Title: SCO5972, Uncharacterized protein, Streptomyces coelicolor

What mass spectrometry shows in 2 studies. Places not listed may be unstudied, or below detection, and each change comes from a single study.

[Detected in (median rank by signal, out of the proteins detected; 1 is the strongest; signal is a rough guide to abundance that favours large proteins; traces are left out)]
* cultured cells	rank 870 of 1800 (1 study)

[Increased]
* strain 2H1I vs wild type, in Streptomyces coelicolor colonies grown on SFM agar: 2.7-fold (n=3)
* strain 9H1A vs wild type, in Streptomyces coelicolor colonies grown on SFM agar: 3.6-fold (n=3)